**Homo sapiens PREP (Prolyl endopeptidase) (entries 1 to 259 of 1039)**

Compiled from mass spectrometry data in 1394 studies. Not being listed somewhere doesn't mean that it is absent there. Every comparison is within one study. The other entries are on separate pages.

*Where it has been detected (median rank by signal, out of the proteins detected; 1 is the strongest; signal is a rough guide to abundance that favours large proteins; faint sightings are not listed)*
  SNU-475 cells	rank 18 of 1000 (1 study)
  143B cells	rank 95 of 4500 (1 study)
  PANC-1 and stellate cell co-culture	rank 69 of 2200 (1 study)
  EBC-1 cells	rank 190 of 7100 (1 study)
  NCI-H838 cells	rank 130 of 3100 (1 study)
  COR-L24 cells	rank 230 of 8500 (1 study)
  SUIT-2 cells	rank 130 of 2100 (1 study)
  urothelial cells (Homo sapiens with BK polyomavirus)	rank 270 of 7500 (1 study)
  urothelial cells	rank 270 of 7500 (1 study)
  KM12L4a cells	rank 240 of 5600 (1 study)
  SNU-C5 cells (Homo sapiens with Escherichia coli)	rank 310 of 9100 (1 study)
  THP-1 macrophages (Homo sapiens with Vaccinia virus)	rank 280 of 7200 (1 study)
  lung microvascular endothelial cells	rank 230 of 4600 (1 study)
  Hep3B2.1-7 cells	rank 280 of 6600 (1 study)
  C3A cells	rank 200 of 3400 (1 study)
  cervical squamous cell carcinoma cells	rank 280 of 6300 (1 study)
  Hs 766T cells	rank 160 of 2100 (1 study)
  patient-derived tumoroids	rank 300 of 6600 (1 study)
  stem cell-derived cardiomyocyte aggregates	rank 230 of 4000 (1 study)
  urothelial tumoroids	rank 230 of 3800 (1 study)
  SNU-C5 cells	rank 340 of 8000 (1 study)
  intestinal epithelial cell monolayers	rank 280 of 5500 (1 study)
  premotor cortex	rank 230 of 3700 (1 study)
  organotypic epidermis	rank 320 of 6700 (1 study)
  pancreatic stroma	rank 290 of 5300 (1 study)
  iPSC-derived neuronal cells	rank 350 of 7600 (1 study)
  enteroids	rank 320 of 6300 (1 study)
  CFPAC-1 cells	rank 180 of 2100 (1 study)
  bronchial epithelial cells	rank 280 of 4600 (2 studies, 220 to 340)
  LS180 cells	rank 430 of 11000 (1 study)
  SNU-423 cells	rank 340 of 6600 (1 study)
  SK-HEP-1 cells	rank 260 of 3600 (1 study)
  MDA-MB-468 cells	rank 330 of 5600 (5 studies, 310 to 770)
  PeTa cells	rank 260 of 3700 (1 study)
  mammary epithelial and breast cancer cell lines	rank 290 of 4300 (1 study)
  NCI-H1568 cells	rank 380 of 7200 (1 study)
  iPSC-derived retinal pigment epithelium	rank 400 of 7600 (1 study)
  bronchial epithelial cells (Homo sapiens with Severe acute respiratory syndrome-related coronavirus)	rank 340 of 5400 (1 study)
  bronchial epithelial cells (Homo sapiens with Severe acute respiratory syndrome coronavirus 2)	rank 350 of 5400 (1 study)
  choroid plexus organoids	rank 380 of 6300 (1 study)
  lentoid bodies	rank 450 of 8700 (1 study)
  GP2d cells	rank 380 of 6200 (1 study)
  giant cell tumor of bone cells	rank 420 of 7000 (1 study)
  WaGa cells (Homo sapiens with Merkel cell polyomavirus)	rank 320 of 4200 (1 study)
  MRC-5 cells (Homo sapiens with Simian adenovirus Y25 with Severe acute respiratory syndrome coronavirus 2)	rank 390 of 5900 (1 study)
  NALM-6 cells	rank 470 of 8100 (1 study)
  medulloblastoma tumor	rank 480 of 8300 (1 study)
  medulloblastoma	rank 460 of 7700 (2 studies)
  TEX cells	rank 430 of 6800 (1 study)
  LM2 cells	rank 450 of 7400 (1 study)
  coronary artery smooth muscle cells	rank 350 of 4000 (1 study)
  urothelial tumor cells	rank 340 of 3700 (1 study)
  cancer cell lines	rank 470 of 6900 (2 studies, 360 to 580)
  colon organoids	rank 330 of 3300 (3 studies, 160 to 540)
  SW1463 cells	rank 520 of 8600 (1 study)
  osteosarcoma cells	rank 480 of 7100 (1 study)
  retinal pigment epithelium	rank 480 of 7100 (1 study)
  cultured adipocytes	rank 440 of 6000 (1 study)
  pancreatic duct-like organoids	rank 420 of 5200 (2 studies, 380 to 460)
  HFFF2 cells (Homo sapiens with Human betaherpesvirus 5)	rank 480 of 6800 (1 study)
  placenta barrier model	rank 490 of 7000 (1 study)
  mammary xenograft tumor (Homo sapiens with Mus musculus)	rank 530 of 8100 (1 study)
  patient-derived glioblastoma cells	rank 380 of 4100 (1 study)
  soleus muscle	rank 410 of 4700 (2 studies, 360 to 450)
  osteoblasts	rank 500 of 7100 (1 study)
  intestine	rank 300 of 2600 (1 study)
  fibroblasts (Homo sapiens with human cytomegalovirus)	rank 490 of 6600 (1 study)
  iPSC-derived neural cells	rank 550 of 8300 (1 study)
  brown adipocytes	rank 340 of 3100 (1 study)
  U1 cells (Homo sapiens with Human immunodeficiency virus 1)	rank 490 of 6400 (1 study)
  cortical organoids	rank 440 of 4900 (4 studies, 360 to 470)
  transplanted colon organoids	rank 440 of 4700 (1 study)
  pericytes	rank 520 of 6500 (1 study)
  BT-20 cells	rank 510 of 6000 (2 studies, 360 to 660)
  TT cells	rank 590 of 8100 (1 study)
  A549-hACE2 cells (Homo sapiens with Severe acute respiratory syndrome coronavirus 2)	rank 540 of 6700 (1 study)
  MCF7 and T47D cells	rank 570 of 7400 (1 study)
  HFFF-TERT fibroblasts (Homo sapiens with human cytomegalovirus)	rank 500 of 5800 (1 study)
  stem cell-derived cerebral organoids	rank 500 of 5600 (1 study)
  iPSC-derived neurons	rank 550 of 6800 (6 studies, 240 to 1400)
  prostate cancer cells	rank 610 of 8400 (2 studies, 190 to 1000)
  OKF6/TERT1 cells	rank 430 of 4100 (1 study)
  induced neurons	rank 520 of 5900 (5 studies, 260 to 800)
  SCaBER cells	rank 500 of 5400 (1 study)
  EOL-1 cells	rank 520 of 5900 (1 study)
  SK-BR-3 cells	rank 510 of 5600 (3 studies, 480 to 2500)
  SGBS preadipocytes	rank 350 of 2600 (1 study)
  prefrontal cortex	rank 490 of 5100 (2 studies, 480 to 510)
  colon goblet cells	rank 570 of 6800 (1 study)
  N/TERT keratinocytes	rank 480 of 4700 (1 study)
  HFFF-TERT fibroblasts (Homo sapiens with Human betaherpesvirus 5)	rank 590 of 7000 (2 studies, 450 to 720)
  skeletal muscle	rank 320 of 2100 (17 studies, middle half 260 to 440)
  A549-hACE2 cells	rank 580 of 6700 (1 study)
  CA1 region of hippocampus	rank 520 of 5300 (1 study)
  RD cells (Homo sapiens with Enterovirus A71)	rank 370 of 2600 (1 study)
  Huh-7 Lunet cells	rank 380 of 2700 (1 study)
  1BR3-hTERT cells	rank 620 of 7400 (1 study)
  intestinal organoid monolayers (Homo sapiens with microbial community)	rank 580 of 6300 (1 study)
  iPSC-derived astrocytes (Homo sapiens with JC polyomavirus)	rank 630 of 7600 (1 study)
  cultured breast cell line	rank 610 of 6900 (1 study)
  LNCaP AI cells	rank 600 of 6700 (1 study)
  A673 cells	rank 580 of 5900 (2 studies, 500 to 670)
  KM12C cells	rank 630 of 6800 (1 study)
  HFFF2 cells	rank 630 of 6700 (1 study)
  SaOS-2 cells	rank 570 of 5400 (2 studies, 470 to 670)
  midbrain organoids	rank 510 of 4400 (2 studies, 500 to 520)
  U251 cells	rank 570 of 5400 (3 studies, 300 to 620)
  OCI-AML2 cells	rank 570 of 5200 (2 studies, 420 to 720)
  ME-1 cells	rank 600 of 5800 (1 study)
  peripheral blood leukemia cells	rank 590 of 5600 (3 studies, 560 to 1200)
  tumor interstitial fluid	rank 290 of 1400 (2 studies, 130 to 460)
  mesangial cells	rank 660 of 6800 (1 study)
  KBM-7 cells	rank 690 of 7500 (1 study)
  nasal mucosa	rank 500 of 4000 (1 study)
  PL-21 cells	rank 610 of 5700 (1 study)
  fibroblasts (Homo sapiens with Murine respirovirus)	rank 690 of 7300 (1 study)
  muscle-tendon tissue	rank 440 of 3000 (1 study)
  KM12SM cells	rank 670 of 6700 (1 study)
  type 2 skeletal muscle fibers	rank 360 of 1900 (1 study)
  HFFF-TERT fibroblasts	rank 680 of 6900 (2 studies, 540 to 820)
  jejunal enteroids	rank 670 of 6700 (1 study)
  colorectal tumor	rank 520 of 4000 (5 studies, 410 to 610)
  kidney tubular epithelial cells	rank 790 of 9200 (1 study)
  H292 cells	rank 340 of 1700 (1 study)
  low-grade serous ovarian cancer cells	rank 480 of 3400 (1 study)
  limbal epithelial stem cells	rank 540 of 4100 (1 study)
  colon mucosa	rank 480 of 3300 (3 studies, 400 to 530)
  BxPC-3 cells	rank 490 of 3300 (3 studies, 490 to 940)
  HFFF-TERT fibroblasts (Homo sapiens with Vaccinia virus)	rank 710 of 6900 (2 studies, 560 to 860)
  testis	rank 540 of 3900 (2 studies, 330 to 740)
  dorsolateral prefrontal cortex	rank 460 of 2800 (1 study)
  LUHMES cells	rank 600 of 4700 (2 studies, 380 to 810)
  skeletal muscle fibers	rank 430 of 2400 (5 studies, 230 to 850)
  mature monocyte-derived dendritic cells	rank 540 of 3800 (1 study)
  cerebral cortex	rank 650 of 5500 (5 studies, 480 to 1400)
  nasal secretions	rank 330 of 1400 (1 study)
  SKM-1 cells	rank 680 of 6000 (1 study)
  tear fluid and conjunctival cells	rank 290 of 1100 (1 study)
  inner limiting membrane	rank 230 of 670 (1 study)
  Kasumi-1 cells	rank 590 of 4500 (3 studies, 340 to 1400)
  PSN1 cells	rank 840 of 8900 (1 study)
  MOLT-4 cells	rank 670 of 5600 (2 studies, 660 to 680)
  Calu-3 cells (Homo sapiens with Severe acute respiratory syndrome coronavirus 2)	rank 770 of 7400 (4 studies, 410 to 1000)
  neutrophils	rank 500 of 3100 (4 studies, 160 to 1300)
  hTERT RPE-1 cells	rank 760 of 7100 (3 studies, 540 to 1200)
  SIG-M5 cells	rank 690 of 5800 (1 study)
  AML cells	rank 700 of 5800 (4 studies, 230 to 2200)
  GAMG cells	rank 760 of 7000 (2 studies, 540 to 980)
  pericytes (Homo sapiens with Human immunodeficiency virus 1 with Severe acute respiratory syndrome coronavirus 2)	rank 740 of 6500 (1 study)
  cerebral organoids	rank 700 of 5700 (8 studies, middle half 570 to 850)
  CD4+CCR6+ T cells	rank 650 of 5000 (1 study)
  A549 cells (Homo sapiens with Simian adenovirus Y25 with Severe acute respiratory syndrome coronavirus 2)	rank 740 of 6400 (1 study)
  MM6 cells	rank 720 of 5900 (1 study)
  iPSC-derived myoblasts	rank 710 of 5700 (1 study)
  ovarian clear cell carcinoma cells	rank 740 of 6100 (1 study)
  LS1034 cells	rank 840 of 7900 (1 study)
  naive T cells	rank 700 of 5400 (1 study)
  pancreatic stellate cells	rank 500 of 2800 (2 studies, 58 to 950)
  Merkel cell carcinoma xenograft tumor (Homo sapiens with Mus musculus)	rank 990 of 11000 (1 study)
  type 1 skeletal muscle fibers	rank 420 of 1900 (1 study)
  BT-549 cells	rank 740 of 5900 (4 studies, 530 to 980)
  mature monocyte-derived dendritic cells (Homo sapiens with human herpesvirus 2)	rank 600 of 3800 (1 study)
  WM239A cells	rank 830 of 7200 (1 study)
  iPSC-derived cortical neurons	rank 720 of 5500 (2 studies, 380 to 1100)
  OCI-AML5 cells	rank 750 of 5900 (1 study)
  A2780 cells	rank 840 of 7300 (3 studies, 730 to 1100)
  iPSC-derived midbrain progenitor cells	rank 800 of 6700 (1 study)
  KG-1a cells	rank 760 of 6000 (1 study)
  pericytes (Homo sapiens with Severe acute respiratory syndrome coronavirus 2)	rank 790 of 6500 (1 study)
  SUM159PT cells	rank 740 of 5600 (5 studies, 520 to 1300)
  THP-1 macrophages	rank 560 of 3200 (11 studies, middle half 360 to 720)
  pleura	rank 740 of 5500 (1 study)
  colorectal cancer organoids	rank 670 of 4600 (4 studies, 280 to 1100)
  stratum corneum	rank 590 of 3500 (1 study)
  MDA-MB-415 cells	rank 630 of 4000 (1 study)
  JJN-3 cells	rank 920 of 8400 (1 study)
  skin organoid epidermis	rank 850 of 7100 (1 study)
  BT-474 cells	rank 770 of 5800 (4 studies, 500 to 1800)
  colorectal adenoma	rank 730 of 5200 (2 studies, 680 to 770)
  HEL92.1.7 cells	rank 770 of 5800 (1 study)
  MDA-MB-231-LM2 cells	rank 760 of 5600 (1 study)
  uterine fluid	rank 500 of 2400 (1 study)
  MCF7-TR cells	rank 570 of 3100 (1 study)
  renal proximal tubular epithelial cells	rank 880 of 7500 (1 study)
  dental pulp stem cells	rank 670 of 4400 (1 study)
  Patu-T cells	rank 540 of 2800 (1 study)
  monocyte-derived mature dendritic cells (Homo sapiens with Human alphaherpesvirus 1)	rank 640 of 3900 (1 study)
  ML-2 cells	rank 780 of 5800 (1 study)
  LM3 cells	rank 740 of 5300 (1 study)
  H1299 cells	rank 880 of 7300 (3 studies, 610 to 960)
  iPSC-derived dopaminergic neurons	rank 960 of 8800 (1 study)
  memory T cells	rank 770 of 5500 (1 study)
  NCI-H929 cells	rank 960 of 8500 (1 study)
  liver metastasis	rank 870 of 7000 (1 study)
  ALL-SIL cells	rank 600 of 3300 (1 study)
  epiretinal membrane	rank 350 of 1200 (1 study)
  lymphoma cell lines	rank 1000 of 9100 (1 study)
  pancreatic β-like cell spheroids	rank 510 of 2400 (1 study)
  MKL-1 cells (Homo sapiens with Merkel cell polyomavirus)	rank 660 of 3900 (1 study)
  Panc 10.05 cells	rank 780 of 5500 (1 study)
  THP-1 cells	rank 700 of 4400 (20 studies, middle half 530 to 880)
  pancreatic neuroendocrine neoplasm	rank 890 of 7000 (1 study)
  endothelial cells	rank 700 of 4300 (1 study)
  ocular surface	rank 430 of 1600 (1 study)
  mesenchymal stem cells	rank 840 of 6300 (3 studies, 530 to 1200)
  renal proximal tubular epithelial cells (Homo sapiens with BK polyomavirus)	rank 930 of 7500 (1 study)
  neuroepithelial stem cells	rank 610 of 3200 (1 study)
  Ewing sarcoma xenograft tumors (Homo sapiens with Mus musculus)	rank 800 of 5600 (1 study)
  HMy2.C1R cells	rank 950 of 7700 (1 study)
  HCT116 cells	rank 790 of 5300 (33 studies, middle half 570 to 1100)
  SeAx cells	rank 640 of 3500 (1 study)
  peripheral blood mononuclear cells	rank 840 of 5900 (5 studies, 410 to 2100)
  esophageal epithelium	rank 540 of 2500 (1 study)
  THP-1 cells (Homo sapiens with Semliki Forest virus)	rank 760 of 4900 (1 study)
  MRC-5 cells	rank 750 of 4700 (2 studies, 370 to 1100)
  iPSC-derived podocytes	rank 640 of 3400 (1 study)
  luminal progenitor cells	rank 840 of 5800 (1 study)
  thymus	rank 610 of 3100 (1 study)
  differentiated SH-SY5Y cells	rank 400 of 1300 (1 study)
  monocyte-derived mature dendritic cells (Homo sapiens with Human alphaherpesvirus 2)	rank 690 of 3900 (1 study)
  LOUCY cells	rank 670 of 3600 (1 study)
  bone marrow mesenchymal stem cells	rank 820 of 5500 (2 studies, 410 to 1200)
  blood neutrophils	rank 690 of 3900 (8 studies, middle half 610 to 1100)
  KURAMOCHI cells	rank 790 of 5100 (1 study)
  UT-7 cells	rank 860 of 5900 (1 study)
  pluripotent stem cell-derived neurons	rank 710 of 4100 (1 study)
  Ishikawa cells	rank 820 of 5400 (2 studies, 810 to 830)
  H1792 cells	rank 600 of 2900 (1 study)
  OPM-2 cells	rank 1000 of 8100 (1 study)
  SK-MEL-28 cells	rank 940 of 7000 (2 studies, 780 to 1100)
  Caco-2 cells (Homo sapiens with Severe acute respiratory syndrome coronavirus 2)	rank 800 of 5100 (4 studies, 490 to 990)
  Mono-Mac-6 cells	rank 870 of 6000 (1 study)
  head and neck squamous cell carcinoma tumor	rank 1100 of 9200 (1 study)
  BJ-5ta cells	rank 910 of 6400 (1 study)
  teratoma	rank 660 of 3400 (1 study)
  blood outgrowth endothelial cells	rank 1000 of 8300 (1 study)
  SK-N-BE(2) cells (Homo sapiens with Human alphaherpesvirus 3)	rank 860 of 5600 (1 study)
  LP-1 cells	rank 1000 of 8100 (1 study)
  cartilage chondrocytes	rank 640 of 3100 (1 study)
  KG-1 cells	rank 890 of 6000 (1 study)
  UM-UC-3 cells	rank 740 of 4100 (2 studies, 380 to 1100)
  entorhinal cortex	rank 800 of 4800 (1 study)
  lens	rank 340 of 880 (2 studies, 290 to 400)
  SH-SY5Y cells	rank 970 of 7100 (15 studies, middle half 520 to 1400)
  IMR-32 cells	rank 650 of 3200 (1 study)
  inner annulus fibrosus	rank 360 of 970 (1 study)
  RS4;11 cells	rank 890 of 5800 (1 study)
  AML blasts	rank 880 of 5800 (2 studies, 780 to 990)
  SET-2 cells	rank 900 of 5900 (1 study)
  HBEC3-KT cells	rank 790 of 4600 (1 study)
  CD34+ hematopoietic stem/progenitor cells	rank 980 of 7000 (1 study)
  iPSC-derived cardiac cells	rank 970 of 6800 (1 study)
  differentiated neural progenitor cells	rank 900 of 5900 (1 study)
  CCRF-CEM cells	rank 700 of 3600 (1 study)
  epidermis of skin equivalent	rank 710 of 3700 (1 study)
  neuroblastoma cells	rank 560 of 2300 (2 studies, 400 to 720)
  Hs68 cells	rank 400 of 1200 (1 study)
  peripheral blood leukocytes	rank 750 of 4100 (1 study)
  D283 Med cells	rank 1200 of 9600 (1 study)